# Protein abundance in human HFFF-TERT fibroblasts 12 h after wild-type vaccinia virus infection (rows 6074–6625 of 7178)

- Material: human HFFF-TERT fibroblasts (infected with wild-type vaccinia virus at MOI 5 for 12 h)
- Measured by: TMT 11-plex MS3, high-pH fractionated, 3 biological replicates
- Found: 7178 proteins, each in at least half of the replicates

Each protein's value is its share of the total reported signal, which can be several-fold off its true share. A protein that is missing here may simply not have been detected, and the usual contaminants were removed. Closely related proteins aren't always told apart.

| gene | matched species | share (ppm) |
| --- | --- | --- |
| IRS2 | Homo sapiens | 15 |
| PODXL | Homo sapiens | 15 |
| MEGF6 | Homo sapiens | 15 |
| RGS12 | Homo sapiens | 15 |
| RMC1 | Homo sapiens | 15 |
| FOXRED1 | Homo sapiens | 15 |
| WDR13 | Homo sapiens | 15 |
| BRAT1 | Homo sapiens | 15 |
| TUFT1 | Homo sapiens | 15 |
| PYROXD1 | Homo sapiens | 15 |
| DNASE1L1 | Homo sapiens | 15 |
| HBP1 | Homo sapiens | 15 |
| FOS | Homo sapiens | 15 |
| COQ9 | Homo sapiens | 15 |
| TRAF7 | Homo sapiens | 15 |
| ELL2 | Homo sapiens | 15 |
| COL8A1 | Homo sapiens | 15 |
| GAB2 | Homo sapiens | 15 |
| CIBAR1 | Homo sapiens | 15 |
| SV2A | Homo sapiens | 15 |
| CDS2 | Homo sapiens | 15 |
| ME3 | Homo sapiens | 15 |
| DPH2 | Homo sapiens | 15 |
| DKK1 | Homo sapiens | 15 |
| TTC14 | Homo sapiens | 15 |
| CD82 | Homo sapiens | 15 |
| CEND1 | Homo sapiens | 15 |
| PHYH | Homo sapiens | 15 |
| LPCAT4 | Homo sapiens | 14 |
| MTRF1L | Homo sapiens | 14 |
| HAUS7 | Homo sapiens | 14 |
| PLEKHO1 | Homo sapiens | 14 |
| MRRF | Homo sapiens | 14 |
| MYADM | Homo sapiens | 14 |
| CCDC51 | Homo sapiens | 14 |
| DPP7 | Homo sapiens | 14 |
| NOP10 | Homo sapiens | 14 |
| HAUS3 | Homo sapiens | 14 |
| CYB5R4 | Homo sapiens | 14 |
| POLG | Homo sapiens | 14 |
| RAC2 | Homo sapiens | 14 |
| TOPBP1 | Homo sapiens | 14 |
| IFITM3 | Homo sapiens | 14 |
| SLC44A1 | Homo sapiens | 14 |
| DSCC1 | Homo sapiens | 14 |
| CIR1 | Homo sapiens | 14 |
| MAN2C1 | Homo sapiens | 14 |
| HIVEP2 | Homo sapiens | 14 |
| ZNF460 | Homo sapiens | 14 |
| TADA2B | Homo sapiens | 14 |
| UBTD2 | Homo sapiens | 14 |
| MEN1 | Homo sapiens | 14 |
| CFAP298 | Homo sapiens | 14 |
| TAF10 | Homo sapiens | 14 |
| CALHM5 | Homo sapiens | 14 |
| THBS3 | Homo sapiens | 14 |
| ZFC3H1 | Homo sapiens | 14 |
| SLC35F6 | Homo sapiens | 14 |
| PLSCR1 | Homo sapiens | 14 |
| ZNHIT6 | Homo sapiens | 14 |
| PRAF2 | Homo sapiens | 14 |
| ERCC4 | Homo sapiens | 14 |
| PDSS2 | Homo sapiens | 14 |
| DGCR8 | Homo sapiens | 14 |
| DCHS1 | Homo sapiens | 14 |
| NAA40 | Homo sapiens | 14 |
| LPIN2 | Homo sapiens | 14 |
| NCKIPSD | Homo sapiens | 14 |
| ARL15 | Homo sapiens | 14 |
| HPS6 | Homo sapiens | 14 |
| TMEM201 | Homo sapiens | 14 |
| PARP9 | Homo sapiens | 14 |
| TENT5A | Homo sapiens | 14 |
| METTL15 | Homo sapiens | 14 |
| IFT140 | Homo sapiens | 14 |
| WLS | Homo sapiens | 14 |
| S100A2 | Homo sapiens | 14 |
| PEX1 | Homo sapiens | 14 |
| MGAT5 | Homo sapiens | 14 |
| FAR2 | Homo sapiens | 14 |
| NDUFAF4 | Homo sapiens | 14 |
| POMP | Homo sapiens | 14 |
| DYNC2H1 | Homo sapiens | 14 |
| HAUS8 | Homo sapiens | 14 |
| PIAS1 | Homo sapiens | 14 |
| POU2F1 | Homo sapiens | 14 |
| SURF1 | Homo sapiens | 14 |
| SURF4 | Homo sapiens | 14 |
| L1RE1 | Homo sapiens | 14 |
| PLA2G15 | Homo sapiens | 14 |
| SIRT5 | Homo sapiens | 14 |
| FNIP1 | Homo sapiens | 14 |
| PLCH1 | Homo sapiens | 14 |
| BTBD2 | Homo sapiens | 14 |
| STARD3NL | Homo sapiens | 14 |
| ASH1L | Homo sapiens | 14 |
| EIF4EBP2 | Homo sapiens | 14 |
| DCAF11 | Homo sapiens | 14 |
| TRABD | Homo sapiens | 14 |
| PI4K2B | Homo sapiens | 14 |
| AGTPBP1 | Homo sapiens | 14 |
| HMG20B | Homo sapiens | 14 |
| UBN2 | Homo sapiens | 14 |
| KPNA5 | Homo sapiens | 14 |
| STXBP6 | Homo sapiens | 14 |
| PRUNE1 | Homo sapiens | 14 |
| LAMA2 | Homo sapiens | 14 |
| GTF2A2 | Homo sapiens | 14 |
| SLC9A7 | Homo sapiens | 14 |
| IP6K1 | Homo sapiens | 14 |
| TEFM | Homo sapiens | 14 |
| ZNF579 | Homo sapiens | 14 |
| SDC3 | Homo sapiens | 14 |
| RWDD4 | Homo sapiens | 14 |
| ZNHIT2 | Homo sapiens | 13 |
| GXYLT1 | Homo sapiens | 13 |
| SESN2 | Homo sapiens | 13 |
| FPGS | Homo sapiens | 13 |
| PITPNM2 | Homo sapiens | 13 |
| ADAM12 | Homo sapiens | 13 |
| MGRN1 | Homo sapiens | 13 |
| APBB2 | Homo sapiens | 13 |
| TNK2 | Homo sapiens | 13 |
| UBXN8 | Homo sapiens | 13 |
| ETV3 | Homo sapiens | 13 |
| TMA7 | Homo sapiens | 13 |
| VGLL4 | Homo sapiens | 13 |
| AXIN1 | Homo sapiens | 13 |
| IRAK1 | Homo sapiens | 13 |
| DEPDC5 | Homo sapiens | 13 |
| SLC26A6 | Homo sapiens | 13 |
| TRAPPC14 | Homo sapiens | 13 |
| PHETA2 | Homo sapiens | 13 |
| CASP2 | Homo sapiens | 13 |
| HMGXB4 | Homo sapiens | 13 |
| SSBP3 | Homo sapiens | 13 |
| HSF1 | Homo sapiens | 13 |
| GPATCH11 | Homo sapiens | 13 |
| DTL | Homo sapiens | 13 |
| BMP1 | Homo sapiens | 13 |
| FANCI | Homo sapiens | 13 |
| ZNF639 | Homo sapiens | 13 |
| AGGF1 | Homo sapiens | 13 |
| LMO4 | Homo sapiens | 13 |
| PHLDA1 | Homo sapiens | 13 |
| NUDT18 | Homo sapiens | 13 |
| LIMK1 | Homo sapiens | 13 |
| GOLGA7 | Homo sapiens | 13 |
| CP | Homo sapiens | 13 |
| KAT14 | Homo sapiens | 13 |
| MRPL52 | Homo sapiens | 13 |
| CEP152 | Homo sapiens | 13 |
| PTK2B | Homo sapiens | 13 |
| FLCN | Homo sapiens | 13 |
| KNL1 | Homo sapiens | 13 |
| TAMM41 | Homo sapiens | 13 |
| FOXO3 | Homo sapiens | 13 |
| CCSER2 | Homo sapiens | 13 |
| SFRP1 | Homo sapiens | 13 |
| YRDC | Homo sapiens | 13 |
| APPBP2 | Homo sapiens | 13 |
| NLRP1 | Homo sapiens | 13 |
| TMUB2 | Homo sapiens | 13 |
| PBX2 | Homo sapiens | 13 |
| UBE2G2 | Homo sapiens | 13 |
| CBX4 | Homo sapiens | 13 |
| STARD3 | Homo sapiens | 13 |
| DCP1B | Homo sapiens | 13 |
| ITM2B | Homo sapiens | 13 |
| INHBA | Homo sapiens | 13 |
| ATP6V0A2 | Homo sapiens | 13 |
| PTOV1 | Homo sapiens | 13 |
| NAT1 | Homo sapiens | 13 |
| CMTR2 | Homo sapiens | 13 |
| CHD7 | Homo sapiens | 13 |
| EDRF1 | Homo sapiens | 13 |
| RBMXL3 | Homo sapiens | 13 |
| ARFRP1 | Homo sapiens | 13 |
| PUS3 | Homo sapiens | 13 |
| TRMT12 | Homo sapiens | 13 |
| FAM234A | Homo sapiens | 13 |
| XYLT1 | Homo sapiens | 13 |
| CDCA5 | Homo sapiens | 13 |
| PINX1 | Homo sapiens | 13 |
| OPLAH | Homo sapiens | 13 |
| FERRY3 | Homo sapiens | 13 |
| NKIRAS1 | Homo sapiens | 13 |
| ANKRD39 | Homo sapiens | 13 |
| AGPAT5 | Homo sapiens | 13 |
| ZDHHC17 | Homo sapiens | 13 |
| KCNAB2 | Homo sapiens | 13 |
| ETNK1 | Homo sapiens | 13 |
| PNPLA8 | Homo sapiens | 13 |
| DCP2 | Homo sapiens | 13 |
| DDA1 | Homo sapiens | 13 |
| RPS6KC1 | Homo sapiens | 13 |
| SLC16A7 | Homo sapiens | 13 |
| KALRN | Homo sapiens | 13 |
| L2HGDH | Homo sapiens | 13 |
| KDM6A | Homo sapiens | 13 |
| POC1A | Homo sapiens | 13 |
| ERF | Homo sapiens | 13 |
| GALNT4 | Homo sapiens | 12 |
| CYP2U1 | Homo sapiens | 12 |
| DCAF5 | Homo sapiens | 12 |
| SEC11C | Homo sapiens | 12 |
| MAST2 | Homo sapiens | 12 |
| TANC2 | Homo sapiens | 12 |
| ARNT | Homo sapiens | 12 |
| CENATAC | Homo sapiens | 12 |
| PATJ | Homo sapiens | 12 |
| XIRP1 | Homo sapiens | 12 |
| STX6 | Homo sapiens | 12 |
| CHST14 | Homo sapiens | 12 |
| R3HCC1 | Homo sapiens | 12 |
| EAF1 | Homo sapiens | 12 |
| RBL1 | Homo sapiens | 12 |
| POMT2 | Homo sapiens | 12 |
| RPP21 | Homo sapiens | 12 |
| TGS1 | Homo sapiens | 12 |
| MASP1 | Homo sapiens | 12 |
| ABL2 | Homo sapiens | 12 |
| MTERF3 | Homo sapiens | 12 |
| PLXNA2 | Homo sapiens | 12 |
| CCPG1 | Homo sapiens | 12 |
| VPS13D | Homo sapiens | 12 |
| CREB5 | Homo sapiens | 12 |
| MBLAC2 | Homo sapiens | 12 |
| ACAD8 | Homo sapiens | 12 |
| TTF1 | Homo sapiens | 12 |
| KANSL1 | Homo sapiens | 12 |
| GSKIP | Homo sapiens | 12 |
| HEMK2 | Homo sapiens | 12 |
| OPG019 | Vaccinia virus | 12 |
| NPHP3 | Homo sapiens | 12 |
| CKS1B | Homo sapiens | 12 |
| NRDE2 | Homo sapiens | 12 |
| DZIP1L | Homo sapiens | 12 |
| MCL1 | Homo sapiens | 12 |
| CAMKK1 | Homo sapiens | 12 |
| CCDC127 | Homo sapiens | 12 |
| WARS2 | Homo sapiens | 12 |
| FGGY | Homo sapiens | 12 |
| PTCD1 | Homo sapiens | 12 |
| BLTP2 | Homo sapiens | 12 |
| ROBO2 | Homo sapiens | 12 |
| GRK6 | Homo sapiens | 12 |
| PDXP | Homo sapiens | 12 |
| SPOP | Homo sapiens | 12 |
| MED27 | Homo sapiens | 12 |
| DHX35 | Homo sapiens | 12 |
| PHF11 | Homo sapiens | 12 |
| TAF12 | Homo sapiens | 12 |
| COA5 | Homo sapiens | 12 |
| GZF1 | Homo sapiens | 12 |
| NFX1 | Homo sapiens | 12 |
| SAYSD1 | Homo sapiens | 12 |
| CHFR | Homo sapiens | 12 |
| MAN1A1 | Homo sapiens | 12 |
| PPP1R37 | Homo sapiens | 12 |
| TONSL | Homo sapiens | 12 |
| PPFIBP2 | Homo sapiens | 12 |
| ZBTB2 | Homo sapiens | 12 |
| LHPP | Homo sapiens | 12 |
| SOX6 | Homo sapiens | 12 |
| TULP3 | Homo sapiens | 12 |
| NCOA1 | Homo sapiens | 12 |
| AZI2 | Homo sapiens | 12 |
| PPAT | Homo sapiens | 12 |
| RABAC1 | Homo sapiens | 12 |
| NOS1AP | Homo sapiens | 12 |
| SGCE | Homo sapiens | 12 |
| TYW3 | Homo sapiens | 12 |
| KIAA0513 | Homo sapiens | 12 |
| TCF12 | Homo sapiens | 12 |
| PTER | Homo sapiens | 12 |
| RFFL | Homo sapiens | 12 |
| CCBE1 | Homo sapiens | 12 |
| GGACT | Homo sapiens | 12 |
| MTERF4 | Homo sapiens | 12 |
| NHSL2 | Homo sapiens | 12 |
| TTC39B | Homo sapiens | 12 |
| POLR3F | Homo sapiens | 12 |
| NBR1 | Homo sapiens | 12 |
| PMF1 | Homo sapiens | 12 |
| FAM118A | Homo sapiens | 12 |
| SNUPN | Homo sapiens | 12 |
| MPZL1 | Homo sapiens | 12 |
| L3MBTL2 | Homo sapiens | 12 |
| NUP43 | Homo sapiens | 12 |
| SLC9A6 | Homo sapiens | 12 |
| SNX13 | Homo sapiens | 12 |
| ARV1 | Homo sapiens | 12 |
| CLK3 | Homo sapiens | 12 |
| SH3BP5L | Homo sapiens | 12 |
| URB2 | Homo sapiens | 12 |
| NEURL4 | Homo sapiens | 12 |
| UNKL | Homo sapiens | 12 |
| PDCD2L | Homo sapiens | 11 |
| FAM117B | Homo sapiens | 11 |
| BAG4 | Homo sapiens | 11 |
| IFT57 | Homo sapiens | 11 |
| TAF6 | Homo sapiens | 11 |
| ANK2 | Homo sapiens | 11 |
| VPS13B | Homo sapiens | 11 |
| ALKBH8 | Homo sapiens | 11 |
| ERICH1 | Homo sapiens | 11 |
| HIC1 | Homo sapiens | 11 |
| ABHD6 | Homo sapiens | 11 |
| FRMD6 | Homo sapiens | 11 |
| ETAA1 | Homo sapiens | 11 |
| OPG038 | Vaccinia virus | 11 |
| SARAF | Homo sapiens | 11 |
| CUEDC1 | Homo sapiens | 11 |
| TNFRSF10D | Homo sapiens | 11 |
| NGDN | Homo sapiens | 11 |
| HAUS5 | Homo sapiens | 11 |
| WWTR1 | Homo sapiens | 11 |
| EURL | Homo sapiens | 11 |
| HLA-E | Homo sapiens | 11 |
| GPSM2 | Homo sapiens | 11 |
| SCAP | Homo sapiens | 11 |
| NPR2 | Homo sapiens | 11 |
| TADA2A | Homo sapiens | 11 |
| MSL1 | Homo sapiens | 11 |
| FGFR1 | Homo sapiens | 11 |
| SP2 | Homo sapiens | 11 |
| MAGI3 | Homo sapiens | 11 |
| SNX19 | Homo sapiens | 11 |
| PPCDC | Homo sapiens | 11 |
| KAZN | Homo sapiens | 11 |
| MAML2 | Homo sapiens | 11 |
| RPL22L1 | Homo sapiens | 11 |
| CCDC102B | Homo sapiens | 11 |
| SCYL3 | Homo sapiens | 11 |
| EIF3C | Homo sapiens | 11 |
| CENPN | Homo sapiens | 11 |
| PTPN2 | Homo sapiens | 11 |
| VPS54 | Homo sapiens | 11 |
| GNB5 | Homo sapiens | 11 |
| RNF150 | Homo sapiens | 11 |
| MTFR1L | Homo sapiens | 11 |
| BMPR2 | Homo sapiens | 11 |
| CD274 | Homo sapiens | 11 |
| ARAP3 | Homo sapiens | 11 |
| HACE1 | Homo sapiens | 11 |
| GLIPR1 | Homo sapiens | 11 |
| IRX5 | Homo sapiens | 11 |
| ZBTB10 | Homo sapiens | 11 |
| TXN2 | Homo sapiens | 11 |
| NOMO1 | Homo sapiens | 11 |
| KIAA2013 | Homo sapiens | 11 |
| POGK | Homo sapiens | 11 |
| EPHA4 | Homo sapiens | 11 |
| ANKS6 | Homo sapiens | 11 |
| NABP2 | Homo sapiens | 11 |
| MPC2 | Homo sapiens | 11 |
| NLGN1 | Homo sapiens | 11 |
| BLOC1S1 | Homo sapiens | 11 |
| EPB41L1 | Homo sapiens | 11 |
| DAD1 | Homo sapiens | 11 |
| MTMR14 | Homo sapiens | 11 |
| EEIG1 | Homo sapiens | 11 |
| GINS2 | Homo sapiens | 11 |
| UQCRQ | Homo sapiens | 11 |
| MBIP | Homo sapiens | 11 |
| SENP2 | Homo sapiens | 11 |
| MAX | Homo sapiens | 11 |
| MCC | Homo sapiens | 11 |
| ISCA2 | Homo sapiens | 11 |
| SRPX | Homo sapiens | 11 |
| DSTYK | Homo sapiens | 11 |
| RBM4B | Homo sapiens | 11 |
| FAM110B | Homo sapiens | 11 |
| ZDBF2 | Homo sapiens | 11 |
| ACOT11 | Homo sapiens | 11 |
| KLHL42 | Homo sapiens | 11 |
| DDX59 | Homo sapiens | 11 |
| CCDC92 | Homo sapiens | 11 |
| ZNF827 | Homo sapiens | 11 |
| PITPNC1 | Homo sapiens | 11 |
| ANAPC13 | Homo sapiens | 11 |
| CREB3L2 | Homo sapiens | 11 |
| MEIS1 | Homo sapiens | 11 |
| CDK4 | Homo sapiens | 11 |
| SUPT7L | Homo sapiens | 11 |
| N4BP2 | Homo sapiens | 11 |
| PEX13 | Homo sapiens | 11 |
| IFFO1 | Homo sapiens | 11 |
| AMPD3 | Homo sapiens | 11 |
| LOXL4 | Homo sapiens | 11 |
| DVL1 | Homo sapiens | 11 |
| FAM89A | Homo sapiens | 11 |
| RIN3 | Homo sapiens | 11 |
| BMAL1 | Homo sapiens | 11 |
| TMEM33 | Homo sapiens | 11 |
| PTBP2 | Homo sapiens | 11 |
| CCDC102A | Homo sapiens | 11 |
| IBA57 | Homo sapiens | 11 |
| RHBDF2 | Homo sapiens | 11 |
| SYPL2 | Homo sapiens | 11 |
| GRIK2 | Homo sapiens | 11 |
| NEK4 | Homo sapiens | 11 |
| AMPH | Homo sapiens | 11 |
| RBFOX2 | Homo sapiens | 11 |
| NTHL1 | Homo sapiens | 11 |
| ABRAXAS1 | Homo sapiens | 10 |
| SKP2 | Homo sapiens | 10 |
| FAM8A1 | Homo sapiens | 10 |
| TIMM17A | Homo sapiens | 10 |
| BRWD1 | Homo sapiens | 10 |
| PRKRIP1 | Homo sapiens | 10 |
| SCO2 | Homo sapiens | 10 |
| RFXANK | Homo sapiens | 10 |
| TRAK1 | Homo sapiens | 10 |
| SHROOM1 | Homo sapiens | 10 |
| KATNIP | Homo sapiens | 10 |
| RNF146 | Homo sapiens | 10 |
| WWP1 | Homo sapiens | 10 |
| MARCHF6 | Homo sapiens | 10 |
| GEM | Homo sapiens | 10 |
| TCF4 | Homo sapiens | 10 |
| SIPA1L2 | Homo sapiens | 10 |
| GPN1 | Homo sapiens | 10 |
| YAE1 | Homo sapiens | 10 |
| SYNGR1 | Homo sapiens | 10 |
| ACTBL2 | Homo sapiens | 10 |
| ZBED1 | Homo sapiens | 10 |
| KLHDC10 | Homo sapiens | 10 |
| NEK3 | Homo sapiens | 10 |
| COA1 | Homo sapiens | 10 |
| ZNF268 | Homo sapiens | 10 |
| VEGFC | Homo sapiens | 10 |
| YPEL5 | Homo sapiens | 10 |
| CENPQ | Homo sapiens | 10 |
| PSMG3 | Homo sapiens | 10 |
| ZFP36L2 | Homo sapiens | 10 |
| DMAC2 | Homo sapiens | 10 |
| PNPO | Homo sapiens | 10 |
| SUCO | Homo sapiens | 10 |
| DDX60L | Homo sapiens | 10 |
| LIN37 | Homo sapiens | 10 |
| GAS2L1 | Homo sapiens | 10 |
| RBM38 | Homo sapiens | 10 |
| ULK1 | Homo sapiens | 10 |
| FAM83G | Homo sapiens | 10 |
| NDUFAF5 | Homo sapiens | 10 |
| GGT7 | Homo sapiens | 10 |
| GEMIN8 | Homo sapiens | 10 |
| METAP1D | Homo sapiens | 10 |
| TOMM7 | Homo sapiens | 10 |
| ATPAF1 | Homo sapiens | 10 |
| ANKS3 | Homo sapiens | 9.9 |
| CDKN2AIPNL | Homo sapiens | 9.9 |
| RNF7 | Homo sapiens | 9.9 |
| LTBP2 | Homo sapiens | 9.9 |
| ZNF703 | Homo sapiens | 9.9 |
| KIF3C | Homo sapiens | 9.9 |
| ITPKB | Homo sapiens | 9.9 |
| ZNF217 | Homo sapiens | 9.9 |
| ARL8A | Homo sapiens | 9.9 |
| ZNF593 | Homo sapiens | 9.8 |
| KLF4 | Homo sapiens | 9.8 |
| AK6 | Homo sapiens | 9.8 |
| LIMK2 | Homo sapiens | 9.8 |
| RABL2B | Homo sapiens | 9.8 |
| SCAPER | Homo sapiens | 9.8 |
| PSMC3IP | Homo sapiens | 9.8 |
| RIC1 | Homo sapiens | 9.7 |
| PCGF5 | Homo sapiens | 9.7 |
| ATXN7 | Homo sapiens | 9.7 |
| LONP2 | Homo sapiens | 9.7 |
| OPG172 | Vaccinia virus | 9.7 |
| ECD | Homo sapiens | 9.7 |
| KLHDC2 | Homo sapiens | 9.7 |
| SH3GL2 | Homo sapiens | 9.7 |
| WDFY2 | Homo sapiens | 9.7 |
| UBN1 | Homo sapiens | 9.7 |
| SAT2 | Homo sapiens | 9.7 |
| ALDH3B1 | Homo sapiens | 9.6 |
| MAPK12 | Homo sapiens | 9.6 |
| ZNF706 | Homo sapiens | 9.6 |
| BCL7A | Homo sapiens | 9.6 |
| GNPTG | Homo sapiens | 9.6 |
| ANAPC4 | Homo sapiens | 9.6 |
| FOXO1 | Homo sapiens | 9.5 |
| ELMO1 | Homo sapiens | 9.5 |
| C1D | Homo sapiens | 9.5 |
| MFSD4B | Homo sapiens | 9.5 |
| KDM4B | Homo sapiens | 9.5 |
| TMCC1 | Homo sapiens | 9.5 |
| NUDT16L1 | Homo sapiens | 9.5 |
| ROR1 | Homo sapiens | 9.5 |
| CLIP4 | Homo sapiens | 9.5 |
| MPDU1 | Homo sapiens | 9.5 |
| CKS2 | Homo sapiens | 9.4 |
| PNPLA2 | Homo sapiens | 9.4 |
| TMEM185B | Homo sapiens | 9.4 |
| TERF1 | Homo sapiens | 9.4 |
| ZNF219 | Homo sapiens | 9.4 |
| DHDDS | Homo sapiens | 9.4 |
| TFAP2A | Homo sapiens | 9.4 |
| NOA1 | Homo sapiens | 9.4 |
| SRF | Homo sapiens | 9.4 |
| AMOT | Homo sapiens | 9.4 |
| SGMS1 | Homo sapiens | 9.4 |
| SLC5A3 | Homo sapiens | 9.4 |
| ATP8B2 | Homo sapiens | 9.4 |
| PGS1 | Homo sapiens | 9.3 |
| KDM1B | Homo sapiens | 9.3 |
| GLT8D2 | Homo sapiens | 9.3 |
| INO80 | Homo sapiens | 9.3 |
| REEP6 | Homo sapiens | 9.3 |
| GAS7 | Homo sapiens | 9.3 |
| PIP4P1 | Homo sapiens | 9.3 |
| LRRC17 | Homo sapiens | 9.3 |
| SLC39A13 | Homo sapiens | 9.3 |
| SNX16 | Homo sapiens | 9.3 |
| AKIRIN1 | Homo sapiens | 9.2 |
| WDR45B | Homo sapiens | 9.2 |
| ST3GAL1 | Homo sapiens | 9.2 |
| TBC1D12 | Homo sapiens | 9.2 |
| CLP1 | Homo sapiens | 9.2 |
| CNTRL | Homo sapiens | 9.2 |
| MTF2 | Homo sapiens | 9.2 |
| PXDC1 | Homo sapiens | 9.2 |
| NTAQ1 | Homo sapiens | 9.2 |
| TSPO | Homo sapiens | 9.1 |
| ITM2C | Homo sapiens | 9.1 |
| ZNHIT1 | Homo sapiens | 9.1 |
| PIK3CB | Homo sapiens | 9.1 |
| DNASE2 | Homo sapiens | 9.1 |
| DHX32 | Homo sapiens | 9.1 |
| COP1 | Homo sapiens | 9.1 |
| PDZD11 | Homo sapiens | 9.1 |
| PTRH1 | Homo sapiens | 9.1 |
| ERBB4 | Homo sapiens | 9.1 |
| POMT1 | Homo sapiens | 9.1 |
| TEPSIN | Homo sapiens | 9.1 |
| EIF2AK3 | Homo sapiens | 9.1 |
| PLSCR3 | Homo sapiens | 9 |
| ABHD2 | Homo sapiens | 9 |
| B4GAT1 | Homo sapiens | 9 |
| GAA | Homo sapiens | 9 |
| QPCTL | Homo sapiens | 9 |
| TUBG1 | Homo sapiens | 9 |
| KCT2 | Homo sapiens | 9 |
| GBP2 | Homo sapiens | 9 |
| RFX7 | Homo sapiens | 8.9 |
| BCAS4 | Homo sapiens | 8.9 |
| SPATA2 | Homo sapiens | 8.9 |
| ATP8B1 | Homo sapiens | 8.9 |